Thop1 (Thimet oligopeptidase) in Rattus norvegicus

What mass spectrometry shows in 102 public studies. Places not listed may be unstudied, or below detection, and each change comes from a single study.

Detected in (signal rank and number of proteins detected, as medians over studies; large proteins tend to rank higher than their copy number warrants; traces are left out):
spermatids; rank 38 of 4200 (1 study)
spermatocytes; rank 43 of 4300 (1 study)
heart primordium; rank 240 of 7200 (1 study)
Sertoli cells; rank 230 of 4400 (1 study)
oligodendrocyte precursor cells; rank 200 of 3400 (1 study)
ependymal cells; rank 130 of 1100 (1 study)
cerebrospinal fluid; rank 130 of 990 (1 study)
testis; rank 260 of 3000 (4 studies, 240 to 420)
primitive heart tube; rank 430 of 7100 (1 study)
INS-1 cells; rank 390 of 5000 (1 study)
RCS cells; rank 340 of 3400 (1 study)
medial prefrontal cortex; rank 390 of 4500 (1 study)
medial amygdala; rank 440 of 4500 (1 study)
PC12 cells; rank 420 of 3600 (3 studies, 170 to 500)
frontal cortex; rank 540 of 5800 (2 studies, 310 to 780)
visual cortex; rank 320 of 1900 (1 study)
INS-1 832/13 cells; rank 410 of 3200 (1 study)
prostate; rank 520 of 3900 (1 study)
cortical neurons; rank 490 of 3300 (2 studies, 420 to 570)
lateral septum; rank 530 of 3800 (1 study)
neurointermediate lobe of pituitary; rank 750 of 7400 (2 studies, 630 to 870)
saliva; rank 170 of 360 (1 study)
cultured neuronal cells; rank 740 of 6300 (1 study)
INS-1E cells; rank 790 of 6300 (2 studies, 290 to 1300)
hippocampus; rank 710 of 4200 (10 studies, middle half 460 to 980)
thymus; rank 700 of 3800 (1 study)
nucleus accumbens; rank 870 of 5900 (2 studies, 440 to 1300)
trigeminal ganglion; rank 800 of 4800 (1 study)
C6 cells; rank 420 of 1300 (1 study)
left atrium; rank 880 of 5600 (1 study)
right atrium; rank 920 of 5700 (1 study)
astrocytes; rank 780 of 3700 (1 study)
cardiomyocytes; rank 790 of 3500 (4 studies, 500 to 1300)
cerebellum molecular layer; rank 980 of 5100 (1 study)
right ventricle; rank 1000 of 5300 (1 study)
retina; rank 370 of 690 (1 study)
left ventricle; rank 1000 of 5400 (1 study)
cerebellar white matter; rank 1000 of 4900 (1 study)
spinal cord; rank 1100 of 5500 (4 studies, 350 to 1200)
NR8383 macrophages; rank 540 of 1300 (1 study)
bronchoalveolar lavage fluid; rank 500 of 1100 (1 study)
NR8383 cells; rank 920 of 3700 (2 studies, 540 to 1300)
neocortex; rank 900 of 3300 (1 study)
heart ventricle; rank 810 of 2100 (1 study)
brain; rank 1000 of 3200 (9 studies, middle half 870 to 1100)
ovary; rank 870 of 2400 (1 study)
spleen; rank 950 of 2600 (1 study)
lung; rank 1300 of 5100 (3 studies, 1200 to 1600)
cochlea; rank 850 of 2000 (1 study)
cerebral cortex; rank 1200 of 3900 (1 study)
cardiac fibroblasts; rank 1100 of 2800 (1 study)
heart; rank 1300 of 4000 (11 studies, middle half 980 to 1400)
cardiomyocyte-neuron co-culture; rank 1000 of 2500 (1 study)
kidney; rank 1500 of 5100 (5 studies, 1300 to 2500)
heart left ventricle; rank 1400 of 3300 (4 studies, 690 to 1900)
bone marrow mesenchymal stromal cells; rank 2000 of 7300 (1 study)
submandibular gland; rank 1600 of 4700 (1 study)
muscle; rank 950 of 1400 (1 study)
skeletal muscle; rank 1300 of 2600 (2 studies, 1100 to 1400)
liver; rank 1600 of 3500 (10 studies, middle half 1400 to 1800)
colon; rank 1200 of 1800 (1 study)
spinal dorsal horn; rank 1200 of 1700 (1 study)
urine; rank 1300 of 1900 (1 study)
kidney tubules; rank 2300 of 5900 (1 study)
glomerulus; rank 2400 of 6200 (1 study)
atrial cardiomyocytes; rank 2100 of 4400 (1 study)

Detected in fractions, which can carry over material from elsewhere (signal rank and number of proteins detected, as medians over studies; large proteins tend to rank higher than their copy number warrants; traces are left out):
PC12 cells, culture medium; rank 200 of 1900 (1 study)
frontal cortex, synaptosomes; rank 580 of 6700 (1 study)
prefrontal cortex, non-synaptic mitochondria; rank 260 of 960 (1 study)
INS-1E cells, cytoplasm; rank 710 of 6800 (1 study)
prefrontal cortex, cytosol; rank 310 of 1200 (2 studies)
cultured neuronal cells, culture medium; rank 590 of 2900 (1 study)
cultured neurons, membranes; rank 540 of 2300 (1 study)
hippocampus, synaptoneurosomes; rank 740 of 3800 (1 study)
L6 myoblasts, membranes; rank 1700 of 6200 (1 study)

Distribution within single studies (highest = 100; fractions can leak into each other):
testis 100, brain 20, spleen 16, skeletal muscle 11, down to heart 8
testis 100, skeletal muscle 13, lung 11, kidney 11
testis 100, brain 30, liver 14, kidney 14
fractions of INS-1E cells: cytoplasm 100, whole 37, nucleus 1, membranes 1

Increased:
7-day myotubes vs undifferentiated myoblasts — membrane-enriched fraction of rat L6 myoblast cell line differentiated into myotubes — 1.4-fold (n=3)

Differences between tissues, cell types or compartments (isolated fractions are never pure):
brain vs liver — Rattus norvegicus — 2-fold higher (n=3)
defect callus with scaffold vs contralateral bone, diabetic rats, 21 days — femoral bone tissue of rats — 1.3-fold lower (n=4)
cytoplasm vs total lysate — Rattus norvegicus INS-1E cells — 2.1-fold higher (n=3)
membrane fraction vs total lysate — Rattus norvegicus INS-1E cells — 52-fold lower (n=3)
nucleus vs total lysate — Rattus norvegicus INS-1E cells — 29-fold lower (n=3)
liver vs brain — Rattus norvegicus — 2.4-fold lower (n=8, technical repeats)
skeletal muscle vs liver, both fresh frozen — Rattus norvegicus — 2.2-fold higher (n=4)
testis vs liver, both fresh frozen — Rattus norvegicus — 15-fold higher (n=4)
testis vs kidney — Rattus norvegicus — 9.3-fold higher (n=4)
testis vs liver — Rattus norvegicus — 6.1-fold higher (n=3)